## Mus musculus Pgbd5 – PiggyBac transposable element-derived protein 5

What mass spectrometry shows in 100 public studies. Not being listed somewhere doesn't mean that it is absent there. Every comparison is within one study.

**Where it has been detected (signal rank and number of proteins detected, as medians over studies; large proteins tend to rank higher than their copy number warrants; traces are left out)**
corpus callosum [#1200 of 5100 (2 studies, 1200 to 1300)]
dentate gyrus [#1400 of 3800 (2 studies, 1300 to 1400)]
olfactory bulb [#1700 of 5200 (2 studies, 1200 to 2200)]
midbrain [#2000 of 5100 (1 study)]
cerebral cortex [#2300 of 6300 (9 studies, middle half 2100 to 2800)]
hippocampus [#2000 of 4800 (29 studies, middle half 1800 to 2500)]
forebrain excitatory neurons [#2000 of 4700 (1 study)]
frontal cortex [#2200 of 5400 (2 studies, 1900 to 2500)]
nucleus accumbens [#2500 of 5400 (1 study)]
cortex [#2200 of 4200 (3 studies, 250 to 3100)]
cerebellum [#2800 of 6600 (5 studies, 2500 to 3000)]
striatum [#2600 of 5700 (7 studies, 1500 to 3600)]
brain [#2800 of 6000 (28 studies, middle half 2300 to 3000)]
prefrontal cortex [#2900 of 5600 (4 studies, 2400 to 3200)]
thalamus [#3700 of 8800 (1 study)]
cultured hippocampal neurons [#2600 of 4400 (1 study)]
hippocampal graft (Homo sapiens with Mus musculus) [#3500 of 7600 (1 study)]
full-grown oocytes [#2600 of 4200 (1 study)]
dentate gyrus granule cell layer [#2500 of 3700 (1 study)]
cortical neurons [#2900 of 4700 (1 study)]
hippocampal neurons [#3700 of 7300 (2 studies, 3600 to 3800)]
primary neurons [#4600 of 9200 (1 study)]
retina [#4200 of 7500 (2 studies, 3100 to 5200)]
mini-oocytes [#3800 of 6000 (1 study)]
hypothalamus [#4200 of 7100 (3 studies, 3600 to 4300)]
liver [#5400 of 11000 (1 study)]
kidney [#5800 of 11000 (1 study)]
MIN6 cells [#5400 of 8300 (1 study)]

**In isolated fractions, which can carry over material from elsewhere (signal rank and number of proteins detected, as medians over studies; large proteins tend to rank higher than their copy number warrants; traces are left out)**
hippocampus, cytosol [#1600 of 7800 (1 study)]
cerebral cortex, cytosol [#1800 of 8200 (1 study)]
cerebral cortex, synaptoneurosomes [#2100 of 8600 (1 study)]
hippocampus, synaptosomes [#2400 of 8100 (1 study)]

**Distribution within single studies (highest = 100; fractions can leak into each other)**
brain 100, kidney 18, liver 18
brain 100, liver 26, kidney 21
dorsal spinal cord 100, dorsal root ganglion 8, sciatic nerve 7
hippocampus 100, frontal cortex 95, olfactory bulb 80, septum 63, down to tectum 40

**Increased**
brain of C57BL/6J mice; 4 weeks vs 1 week of age: 2.7x (n=9)

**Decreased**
oocyte-like cells (mini-oocytes) induced in culture from mouse embryonic stem cells vs fully grown oocytes collected from ovaries of mice; 4F mini-oocytes (day 21) vs in vivo fully grown oocytes: 1.9x (n=3)

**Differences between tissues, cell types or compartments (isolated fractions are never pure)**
Mus musculus; isolated brain endothelial cells vs full brain tissue: quantified only in Full brain (n=4)
Mus musculus; cerebellum vs frontal cortex: 1.6x lower (n=8)
Mus musculus; dorsal spinal cord vs dorsal root ganglia: 13x higher (n=6)
Mus musculus; kidney vs brain: 5.5x lower (n=2)
Mus musculus; kidney vs brain: 4.9x lower (n=2)
Mus musculus; liver vs brain: 5.7x lower (n=2)
Mus musculus; liver vs brain: 3.9x lower (n=2)

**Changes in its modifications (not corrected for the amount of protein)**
S519 phosphorylation (D3YZI9): prefrontal cortex of mice; Sh3rf3 knockout vs wild type: 29x higher (n=3)